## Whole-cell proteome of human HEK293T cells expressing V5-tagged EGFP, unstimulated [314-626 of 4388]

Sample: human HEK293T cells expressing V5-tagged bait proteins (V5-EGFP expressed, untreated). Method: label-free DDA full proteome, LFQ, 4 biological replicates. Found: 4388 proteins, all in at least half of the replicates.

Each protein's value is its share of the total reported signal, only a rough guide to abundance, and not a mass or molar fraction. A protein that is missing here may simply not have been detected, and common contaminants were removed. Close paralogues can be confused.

| rank | gene | description | share (%) |
| --- | --- | --- | --- |
| 314 | EIF3L | Eukaryotic translation initiation factor 3 subunit L | 0.069 |
| 315 | RPS6 | Small ribosomal subunit protein eS6 | 0.069 |
| 316 | RPL18A | Large ribosomal subunit protein eL20 | 0.068 |
| 317 | RPL14 | Large ribosomal subunit protein eL14 | 0.068 |
| 318 | NACA | Nascent polypeptide-associated complex subunit alpha, muscle-specific form | 0.067 |
| 319 | EIF3C/EIF3CL | Eukaryotic translation initiation factor 3 subunit C | 0.067 |
| 320 | SSBP1 | Single-stranded DNA-binding protein, mitochondrial | 0.066 |
| 321 | GTPBP4 | GTP-binding protein 4 | 0.066 |
| 322 | MCM3 | DNA replication licensing factor MCM3 | 0.066 |
| 323 | PGD | 6-phosphogluconate dehydrogenase, decarboxylating | 0.066 |
| 324 | G3BP1 | Ras GTPase-activating protein-binding protein 1 | 0.065 |
| 325 | SOD1 | Superoxide dismutase [Cu-Zn] | 0.065 |
| 326 | PSAT1 | Phosphoserine aminotransferase | 0.065 |
| 327 | OAT | Ornithine aminotransferase, mitochondrial | 0.065 |
| 328 | CSDE1 | Cold shock domain-containing protein E1 | 0.064 |
| 329 | COPA | Coatomer subunit alpha | 0.064 |
| 330 | SNRPD2 | Small nuclear ribonucleoprotein Sm D2 | 0.063 |
| 331 | MARCKS | Myristoylated alanine-rich C-kinase substrate | 0.063 |
| 332 | CAD | Multifunctional protein CAD | 0.063 |
| 333 | PSMD11 | 26S proteasome non-ATPase regulatory subunit 11 | 0.063 |
| 334 | PDCD6IP | Programmed cell death 6-interacting protein | 0.063 |
| 335 | DDX1 | ATP-dependent RNA helicase DDX1 | 0.063 |
| 336 | DKC1 | H/ACA ribonucleoprotein complex subunit DKC1 | 0.063 |
| 337 | H1-4 | Histone H1.4 | 0.063 |
| 338 | RAB1B | Ras-related protein Rab-1B | 0.063 |
| 339 | RPL35 | Large ribosomal subunit protein uL29 | 0.063 |
| 340 | PSMD2 | 26S proteasome non-ATPase regulatory subunit 2 | 0.063 |
| 341 | EIF3E | Eukaryotic translation initiation factor 3 subunit E | 0.062 |
| 342 | MYL6 | Myosin light polypeptide 6 | 0.062 |
| 343 | ANXA5 | Annexin A5 | 0.062 |
| 344 | RPL23 | Large ribosomal subunit protein uL14 | 0.062 |
| 345 | PAICS | Bifunctional phosphoribosylaminoimidazole carboxylase/phosphoribosylaminoimidazole succinocarboxamide synthetase | 0.062 |
| 346 | YWHAQ | 14-3-3 protein theta | 0.062 |
| 347 | MCM6 | DNA replication licensing factor MCM6 | 0.061 |
| 348 | RPL21 | Large ribosomal subunit protein eL21 | 0.061 |
| 349 | MCM7 | DNA replication licensing factor MCM7 | 0.061 |
| 350 | TARS1 | Threonine--tRNA ligase 1, cytoplasmic | 0.061 |
| 351 | GCN1 | Stalled ribosome sensor GCN1 | 0.06 |
| 352 | TAGLN2 | Transgelin-2 | 0.06 |
| 353 | RPS23 | Small ribosomal subunit protein uS12 | 0.06 |
| 354 | HADHA | Trifunctional enzyme subunit alpha, mitochondrial | 0.059 |
| 355 | VCL | Vinculin | 0.059 |
| 356 | SLC3A2 | Amino acid transporter heavy chain SLC3A2 | 0.059 |
| 357 | IQGAP1 | Ras GTPase-activating-like protein IQGAP1 | 0.059 |
| 358 | BCAP31 | B-cell receptor-associated protein 31 | 0.058 |
| 359 | RPS28 | Small ribosomal subunit protein eS28 | 0.058 |
| 360 | NUP93 | Nuclear pore complex protein Nup93 | 0.058 |
| 361 | HYOU1 | Hypoxia up-regulated protein 1 | 0.058 |
| 362 | UQCRC2 | Cytochrome b-c1 complex subunit 2, mitochondrial | 0.058 |
| 363 | PDHB | Pyruvate dehydrogenase E1 component subunit beta, mitochondrial | 0.057 |
| 364 | RPL27A | Large ribosomal subunit protein uL15 | 0.057 |
| 365 | ASNS | Asparagine synthetase [glutamine-hydrolyzing] | 0.057 |
| 366 | BRIX1 | Ribosome biogenesis protein BRX1 homolog | 0.057 |
| 367 | DDOST | Dolichyl-diphosphooligosaccharide--protein glycosyltransferase 48 kDa subunit | 0.056 |
| 368 | OLA1 | Obg-like ATPase 1 | 0.056 |
| 369 | NAP1L1 | Nucleosome assembly protein 1-like 1 | 0.056 |
| 370 | MDH1 | Malate dehydrogenase, cytoplasmic | 0.055 |
| 371 | PYGL | Glycogen phosphorylase, liver form | 0.055 |
| 372 | PRPS1 | Ribose-phosphate pyrophosphokinase 1 | 0.055 |
| 373 | MCM4 | DNA replication licensing factor MCM4 | 0.055 |
| 374 | RPLP1 | Large ribosomal subunit protein P1 | 0.055 |
| 375 | GLO1 | Lactoylglutathione lyase | 0.055 |
| 376 | HSD17B4 | Peroxisomal multifunctional enzyme type 2 | 0.055 |
| 377 | RRP1B | Ribosomal RNA processing protein 1 homolog B | 0.055 |
| 378 | ETFA | Electron transfer flavoprotein subunit alpha, mitochondrial | 0.055 |
| 379 | MCM5 | DNA replication licensing factor MCM5 | 0.054 |
| 380 | COX5A | Cytochrome c oxidase subunit 5A, mitochondrial | 0.054 |
| 381 | HADHB | Trifunctional enzyme subunit beta, mitochondrial | 0.054 |
| 382 | RTCB | RNA-splicing ligase RtcB homolog | 0.054 |
| 383 | IRS4 | Insulin receptor substrate 4 | 0.054 |
| 384 | PSMA1 | Proteasome subunit alpha type-1 | 0.054 |
| 385 | AKR1B1 | Aldo-keto reductase family 1 member B1 | 0.054 |
| 386 | MAPRE1 | Microtubule-associated protein RP/EB family member 1 | 0.054 |
| 387 | RARS1 | Arginine--tRNA ligase, cytoplasmic | 0.054 |
| 388 | GTF2I | General transcription factor II-I | 0.054 |
| 389 | STOML2 | Stomatin-like protein 2, mitochondrial | 0.053 |
| 390 | MARS1 | Methionine--tRNA ligase, cytoplasmic | 0.053 |
| 391 | ACIN1 | Apoptotic chromatin condensation inducer in the nucleus | 0.053 |
| 392 | SRSF9 | Serine/arginine-rich splicing factor 9 | 0.053 |
| 393 | NUP210 | Nuclear pore membrane glycoprotein 210 | 0.053 |
| 394 | TOP2B | DNA topoisomerase 2-beta | 0.052 |
| 395 | SMC3 | Structural maintenance of chromosomes protein 3 | 0.052 |
| 396 | EIF3B | Eukaryotic translation initiation factor 3 subunit B | 0.052 |
| 397 | DHX30 | ATP-dependent RNA helicase DHX30 | 0.052 |
| 398 | GARS1 | Glycine--tRNA ligase | 0.052 |
| 399 | DIS3 | Exosome complex exonuclease RRP44 | 0.052 |
| 400 | TMPO | Lamina-associated polypeptide 2, isoform alpha | 0.052 |
| 401 | RRP12 | RRP12-like protein | 0.052 |
| 402 | RPL24 | Large ribosomal subunit protein eL24 | 0.051 |
| 403 | PSMD3 | 26S proteasome non-ATPase regulatory subunit 3 | 0.051 |
| 404 | RPS21 | Small ribosomal subunit protein eS21 | 0.051 |
| 405 | COX4I1 | Cytochrome c oxidase subunit 4 isoform 1, mitochondrial | 0.051 |
| 406 | SLC25A11 | Mitochondrial 2-oxoglutarate/malate carrier protein | 0.051 |
| 407 | EEF1B2 | Elongation factor 1-beta | 0.051 |
| 408 | LRRC59 | Leucine-rich repeat-containing protein 59 | 0.051 |
| 409 | FUBP1 | Far upstream element-binding protein 1 | 0.051 |
| 410 | ATP5PB | ATP synthase peripheral stalk subunit b, mitochondrial | 0.051 |
| 411 | PSIP1 | PC4 and SFRS1-interacting protein | 0.051 |
| 412 | LARS1 | Leucine--tRNA ligase, cytoplasmic | 0.05 |
| 413 | SAFB | Scaffold attachment factor B1 | 0.05 |
| 414 | ATP5PO | ATP synthase peripheral stalk subunit OSCP, mitochondrial | 0.05 |
| 415 | RPL35A | Large ribosomal subunit protein eL33 | 0.05 |
| 416 | STRAP | Serine-threonine kinase receptor-associated protein | 0.05 |
| 417 | CKAP5 | Cytoskeleton-associated protein 5 | 0.05 |
| 418 | GMPS | GMP synthase [glutamine-hydrolyzing] | 0.05 |
| 419 | TRA2B | Transformer-2 protein homolog beta | 0.049 |
| 420 | MAGOHB | Protein mago nashi homolog 2 | 0.049 |
| 421 | ANXA2 | Annexin A2 | 0.049 |
| 422 | PFAS | Phosphoribosylformylglycinamidine synthase | 0.049 |
| 423 | DEK | Protein DEK | 0.049 |
| 424 | ADAR | Double-stranded RNA-specific adenosine deaminase | 0.049 |
| 425 | VDAC3 | Non-selective voltage-gated ion channel VDAC3 | 0.049 |
| 426 | PEBP1 | Phosphatidylethanolamine-binding protein 1 | 0.048 |
| 427 | ATP2A2 | Sarcoplasmic/endoplasmic reticulum calcium ATPase 2 | 0.048 |
| 428 | RPL29 | Large ribosomal subunit protein eL29 | 0.048 |
| 429 | WDR36 | WD repeat-containing protein 36 | 0.048 |
| 430 | RAB7A | Ras-related protein Rab-7a | 0.048 |
| 431 | RPS17 | Small ribosomal subunit protein eS17 | 0.048 |
| 432 | ACO2 | Aconitate hydratase, mitochondrial | 0.048 |
| 433 | PES1 | Pescadillo homolog | 0.048 |
| 434 | PUF60 | Poly(U)-binding-splicing factor PUF60 | 0.047 |
| 435 | MCM2 | DNA replication licensing factor MCM2 | 0.047 |
| 436 | ATP5F1C | ATP synthase F(1) complex subunit gamma, mitochondrial | 0.047 |
| 437 | RPA1 | Replication protein A 70 kDa DNA-binding subunit | 0.047 |
| 438 | GLUD1 | Glutamate dehydrogenase 1, mitochondrial | 0.047 |
| 439 | UPF1 | Regulator of nonsense transcripts 1 | 0.047 |
| 440 | PSMA5 | Proteasome subunit alpha type-5 | 0.047 |
| 441 | NUDT21 | Cleavage and polyadenylation specificity factor subunit 5 | 0.047 |
| 442 | GSPT1/GSPT2 | Eukaryotic peptide chain release factor GTP-binding subunit ERF3A | 0.047 |
| 443 | U2AF2 | Splicing factor U2AF 65 kDa subunit | 0.047 |
| 444 | FMC1/LUC7L2 | Protein FMC1 homolog | 0.046 |
| 445 | PSMC4 | 26S proteasome regulatory subunit 6B | 0.046 |
| 446 | EIF2S1 | Eukaryotic translation initiation factor 2 subunit 1 | 0.046 |
| 447 | HPRT1 | Hypoxanthine-guanine phosphoribosyltransferase | 0.046 |
| 448 | RPL34 | Large ribosomal subunit protein eL34 | 0.046 |
| 449 | ATAD3A | ATPase family AAA domain-containing protein 3A | 0.046 |
| 450 | TFRC | Transferrin receptor protein 1 | 0.045 |
| 451 | QARS1 | Glutamine--tRNA ligase | 0.045 |
| 452 | SDHA | Succinate dehydrogenase [ubiquinone] flavoprotein subunit, mitochondrial | 0.045 |
| 453 | RBM3 | RNA-binding protein 3 | 0.045 |
| 454 | CTPS1 | CTP synthase 1 | 0.045 |
| 455 | NUP205 | Nuclear pore complex protein Nup205 | 0.045 |
| 456 | ANXA6 | Annexin A6 | 0.045 |
| 457 | EIF2S3/EIF2S3B | Eukaryotic translation initiation factor 2 subunit 3 | 0.045 |
| 458 | EIF3I | Eukaryotic translation initiation factor 3 subunit I | 0.044 |
| 459 | RBM4 | RNA-binding protein 4 | 0.044 |
| 460 | CYB5R3 | NADH-cytochrome b5 reductase 3 | 0.044 |
| 461 | IPO7 | Importin-7 | 0.044 |
| 462 | HACD3 | Very-long-chain (3R)-3-hydroxyacyl-CoA dehydratase 3 | 0.044 |
| 463 | COPB1 | Coatomer subunit beta | 0.044 |
| 464 | PDHA1 | Pyruvate dehydrogenase E1 component subunit alpha, somatic form, mitochondrial | 0.044 |
| 465 | LBR | Delta(14)-sterol reductase LBR | 0.044 |
| 466 | MDC1 | Mediator of DNA damage checkpoint protein 1 | 0.044 |
| 467 | KTN1 | Kinectin | 0.044 |
| 468 | RBM39 | RNA-binding protein 39 | 0.044 |
| 469 | DLD | Dihydrolipoyl dehydrogenase, mitochondrial | 0.043 |
| 470 | CBX3 | Chromobox protein homolog 3 | 0.043 |
| 471 | HDLBP | Vigilin | 0.043 |
| 472 | BAZ1B | Tyrosine-protein kinase BAZ1B | 0.043 |
| 473 | ANP32A | Acidic leucine-rich nuclear phosphoprotein 32 family member A | 0.043 |
| 474 | RBBP4 | Histone-binding protein RBBP4 | 0.043 |
| 475 | MTREX | Exosome RNA helicase MTR4 | 0.043 |
| 476 | TBCA | Tubulin-specific chaperone A | 0.043 |
| 477 | CSTB | Cystatin-B | 0.043 |
| 478 | TARDBP | TAR DNA-binding protein 43 | 0.042 |
| 479 | AARS1 | Alanine--tRNA ligase, cytoplasmic | 0.042 |
| 480 | ETFB | Electron transfer flavoprotein subunit beta | 0.042 |
| 481 | RPS26/RPS26P11 | Small ribosomal subunit protein eS26 | 0.042 |
| 482 | SERPINH1 | Serpin H1 | 0.042 |
| 483 | SRRT | Serrate RNA effector molecule homolog | 0.042 |
| 484 | CDC5L | Cell division cycle 5-like protein | 0.042 |
| 485 | PSMA7 | Proteasome subunit alpha type-7 | 0.042 |
| 486 | CAP1 | Adenylyl cyclase-associated protein 1 | 0.041 |
| 487 | NSF | Vesicle-fusing ATPase | 0.041 |
| 488 | U2SURP | U2 snRNP-associated SURP motif-containing protein | 0.041 |
| 489 | PPP1CC | Serine/threonine-protein phosphatase PP1-gamma catalytic subunit | 0.041 |
| 490 | PGAM5 | Serine/threonine-protein phosphatase PGAM5, mitochondrial | 0.041 |
| 491 | RANBP1 | Ran-specific GTPase-activating protein | 0.041 |
| 492 | RPL22 | Large ribosomal subunit protein eL22 | 0.041 |
| 493 | SLC25A13 | Electrogenic aspartate/glutamate antiporter SLC25A13, mitochondrial | 0.041 |
| 494 | ACADM | Medium-chain specific acyl-CoA dehydrogenase, mitochondrial | 0.041 |
| 495 | TPT1 | Translationally-controlled tumor protein | 0.041 |
| 496 | SMC4 | Structural maintenance of chromosomes protein 4 | 0.041 |
| 497 | MAP4 | Microtubule-associated protein 4 | 0.04 |
| 498 | LAP3 | Cytosol aminopeptidase | 0.04 |
| 499 | LTA4H | Leukotriene A-4 hydrolase | 0.04 |
| 500 | PSMB5 | Proteasome subunit beta type-5 | 0.04 |
| 501 | IPO4 | Importin-4 | 0.04 |
| 502 | COPB2 | Coatomer subunit beta' | 0.04 |
| 503 | TALDO1 | Transaldolase | 0.04 |
| 504 | DDX27 | Probable ATP-dependent RNA helicase DDX27 | 0.04 |
| 505 | PSMD6 | 26S proteasome non-ATPase regulatory subunit 6 | 0.04 |
| 506 | KIF5B | Kinesin-1 heavy chain | 0.04 |
| 507 | PSME3 | Proteasome activator complex subunit 3 | 0.04 |
| 508 | DNAJA1 | DnaJ homolog subfamily A member 1 | 0.04 |
| 509 | RPS27 | Small ribosomal subunit protein eS27 | 0.04 |
| 510 | GNL3 | Guanine nucleotide-binding protein-like 3 | 0.04 |
| 511 | ECHS1 | Enoyl-CoA hydratase, mitochondrial | 0.04 |
| 512 | EZR | Ezrin | 0.039 |
| 513 | FARSB | Phenylalanine--tRNA ligase beta subunit | 0.039 |
| 514 | ABCE1 | ATP-binding cassette sub-family E member 1 | 0.039 |
| 515 | EIF3F | Eukaryotic translation initiation factor 3 subunit F | 0.039 |
| 516 | RPL36 | Large ribosomal subunit protein eL36 | 0.039 |
| 517 | PCBP1 | Poly(rC)-binding protein 1 | 0.039 |
| 518 | UBTF | Nucleolar transcription factor 1 | 0.039 |
| 519 | RPL32 | Large ribosomal subunit protein eL32 | 0.039 |
| 520 | UCHL1 | Ubiquitin carboxyl-terminal hydrolase isozyme L1 | 0.038 |
| 521 | NAA15 | N-alpha-acetyltransferase 15, NatA auxiliary subunit | 0.038 |
| 522 | SRSF2 | Serine/arginine-rich splicing factor 2 | 0.038 |
| 523 | ARCN1 | Coatomer subunit delta | 0.038 |
| 524 | SON | Protein SON | 0.038 |
| 525 | PRPF6 | Pre-mRNA-processing factor 6 | 0.038 |
| 526 | AP2B1 | AP-2 complex subunit beta | 0.038 |
| 527 | TNPO1 | Transportin-1 | 0.038 |
| 528 | HADH | Hydroxyacyl-coenzyme A dehydrogenase, mitochondrial | 0.038 |
| 529 | MDN1 | Midasin | 0.038 |
| 530 | PSMA3 | Proteasome subunit alpha type-3 | 0.038 |
| 531 | SNRPE | Small nuclear ribonucleoprotein E | 0.038 |
| 532 | RAB11B | Ras-related protein Rab-11B | 0.037 |
| 533 | SNRPA1 | U2 small nuclear ribonucleoprotein A' | 0.037 |
| 534 | API5 | Apoptosis inhibitor 5 | 0.037 |
| 535 | PYCR2 | Pyrroline-5-carboxylate reductase 2 | 0.037 |
| 536 | CSNK2A1/CSNK2A3 | Casein kinase II subunit alpha | 0.037 |
| 537 | PSMD1 | 26S proteasome non-ATPase regulatory subunit 1 | 0.037 |
| 538 | SNU13 | NHP2-like protein 1 | 0.037 |
| 539 | SFXN1 | Sideroflexin-1 | 0.037 |
| 540 | SARNP | SAP domain-containing ribonucleoprotein | 0.037 |
| 541 | FUBP3 | Far upstream element-binding protein 3 | 0.037 |
| 542 | UQCRC1 | Cytochrome b-c1 complex subunit 1, mitochondrial | 0.037 |
| 543 | MAT2A | S-adenosylmethionine synthase isoform type-2 | 0.037 |
| 544 | ATP1B3 | Sodium/potassium-transporting ATPase subunit beta-3 | 0.036 |
| 545 | XRN2 | 5'-3' exoribonuclease 2 | 0.036 |
| 546 | APEX1 | DNA repair nuclease/redox regulator APEX1 | 0.036 |
| 547 | KARS1 | Lysine--tRNA ligase | 0.036 |
| 548 | RBM25 | RNA-binding protein 25 | 0.036 |
| 549 | PSMB1 | Proteasome subunit beta type-1 | 0.036 |
| 550 | G3BP2 | Ras GTPase-activating protein-binding protein 2 | 0.036 |
| 551 | SUMO2 | Small ubiquitin-related modifier 2 | 0.036 |
| 552 | FTSJ3 | pre-rRNA 2'-O-ribose RNA methyltransferase FTSJ3 | 0.036 |
| 553 | GRPEL1 | GrpE protein homolog 1, mitochondrial | 0.036 |
| 554 | NUP155 | Nuclear pore complex protein Nup155 | 0.036 |
| 555 | PDCD5 | Programmed cell death protein 5 | 0.035 |
| 556 | SF1 | Splicing factor 1 | 0.035 |
| 557 | IARS2 | Isoleucine--tRNA ligase, mitochondrial | 0.035 |
| 558 | CKAP4 | Cytoskeleton-associated protein 4 | 0.035 |
| 559 | AHSA1 | Activator of 90 kDa heat shock protein ATPase homolog 1 | 0.035 |
| 560 | RBM8A | RNA-binding protein 8A | 0.035 |
| 561 | EIF3D | Eukaryotic translation initiation factor 3 subunit D | 0.035 |
| 562 | RPS24 | Small ribosomal subunit protein eS24 | 0.035 |
| 563 | HCFC1 | Host cell factor 1 | 0.035 |
| 564 | SNRNP40 | U5 small nuclear ribonucleoprotein 40 kDa protein | 0.035 |
| 565 | DDX6 | Probable ATP-dependent RNA helicase DDX6 | 0.035 |
| 566 | HDAC1 | Histone deacetylase 1 | 0.035 |
| 567 | PSMC2 | 26S proteasome regulatory subunit 7 | 0.035 |
| 568 | HP1BP3 | Heterochromatin protein 1-binding protein 3 | 0.034 |
| 569 | HNRNPUL1 | Heterogeneous nuclear ribonucleoprotein U-like protein 1 | 0.034 |
| 570 | LETM1 | Mitochondrial proton/calcium exchanger protein | 0.034 |
| 571 | TXNDC5 | Thioredoxin domain-containing protein 5 | 0.034 |
| 572 | UTP20 | Small subunit processome component 20 homolog | 0.034 |
| 573 | SRSF4 | Serine/arginine-rich splicing factor 4 | 0.034 |
| 574 | LYAR | Cell growth-regulating nucleolar protein | 0.034 |
| 575 | PRMT1 | Protein arginine N-methyltransferase 1 | 0.034 |
| 576 | SMU1 | WD40 repeat-containing protein SMU1 | 0.034 |
| 577 | POLR2A | DNA-directed RNA polymerase II subunit RPB1 | 0.034 |
| 578 | FEN1 | Flap endonuclease 1 | 0.034 |
| 579 | TECR | Very-long-chain enoyl-CoA reductase | 0.033 |
| 580 | SMC2 | Structural maintenance of chromosomes protein 2 | 0.033 |
| 581 | CYCS | Cytochrome c | 0.033 |
| 582 | CHTOP | Chromatin target of PRMT1 protein | 0.033 |
| 583 | SMARCC1 | SWI/SNF complex subunit SMARCC1 | 0.033 |
| 584 | EIF3M | Eukaryotic translation initiation factor 3 subunit M | 0.033 |
| 585 | CAPRIN1 | Caprin-1 | 0.033 |
| 586 | SARS1 | Serine--tRNA ligase, cytoplasmic | 0.033 |
| 587 | ARHGDIA | Rho GDP-dissociation inhibitor 1 | 0.033 |
| 588 | STMN1 | Stathmin | 0.033 |
| 589 | PSMA6 | Proteasome subunit alpha type-6 | 0.033 |
| 590 | U2AF1 | Splicing factor U2AF 35 kDa subunit | 0.033 |
| 591 | HUWE1 | E3 ubiquitin-protein ligase HUWE1 | 0.033 |
| 592 | NKRF | NF-kappa-B-repressing factor | 0.033 |
| 593 | RALY | RNA-binding protein Raly | 0.033 |
| 594 | IDH3A | Isocitrate dehydrogenase [NAD] subunit alpha, mitochondrial | 0.033 |
| 595 | HMGB2 | High mobility group protein B2 | 0.033 |
| 596 | EIF5B | Eukaryotic translation initiation factor 5B | 0.033 |
| 597 | ZNF326 | DBIRD complex subunit ZNF326 | 0.032 |
| 598 | NOC2L | Nucleolar complex protein 2 homolog | 0.032 |
| 599 | ATP5PD | ATP synthase peripheral stalk subunit d, mitochondrial | 0.032 |
| 600 | ABCF2 | ATP-binding cassette sub-family F member 2 | 0.032 |
| 601 | PABPC4 | Polyadenylate-binding protein 4 | 0.032 |
| 602 | PMPCA | Mitochondrial-processing peptidase subunit alpha | 0.032 |
| 603 | PSMC5 | 26S proteasome regulatory subunit 8 | 0.032 |
| 604 | DDX54 | ATP-dependent RNA helicase DDX54 | 0.032 |
| 605 | HINT1 | Adenosine 5'-monophosphoramidase HINT1 | 0.031 |
| 606 | EIF4H | Eukaryotic translation initiation factor 4H | 0.031 |
| 607 | SRSF10 | Serine/arginine-rich splicing factor 10 | 0.031 |
| 608 | HNRNPUL2 | Heterogeneous nuclear ribonucleoprotein U-like protein 2 | 0.031 |
| 609 | MTA2 | Metastasis-associated protein MTA2 | 0.031 |
| 610 | AGK | Acylglycerol kinase, mitochondrial | 0.031 |
| 611 | RAB6A | Ras-related protein Rab-6A | 0.031 |
| 612 | PITRM1 | Presequence protease, mitochondrial | 0.031 |
| 613 | YWHAG | 14-3-3 protein gamma | 0.031 |
| 614 | CHORDC1 | Cysteine and histidine-rich domain-containing protein 1 | 0.031 |
| 615 | NSUN2 | RNA cytosine C(5)-methyltransferase NSUN2 | 0.031 |
| 616 | RPL38 | Large ribosomal subunit protein eL38 | 0.03 |
| 617 | ADSL | Adenylosuccinate lyase | 0.03 |
| 618 | PSMD13 | 26S proteasome non-ATPase regulatory subunit 13 | 0.03 |
| 619 | AMOT | Angiomotin | 0.03 |
| 620 | VARS1 | Valine--tRNA ligase | 0.03 |
| 621 | EIF3G | Eukaryotic translation initiation factor 3 subunit G | 0.03 |
| 622 | CAPZA1 | F-actin-capping protein subunit alpha-1 | 0.03 |
| 623 | CEBPZ | CCAAT/enhancer-binding protein zeta | 0.03 |
| 624 | HSP90AB2P | Putative heat shock protein HSP 90-beta 2 | 0.03 |
| 625 | TBL3 | Transducin beta-like protein 3 | 0.03 |
| 626 | FH | Fumarate hydratase, mitochondrial | 0.03 |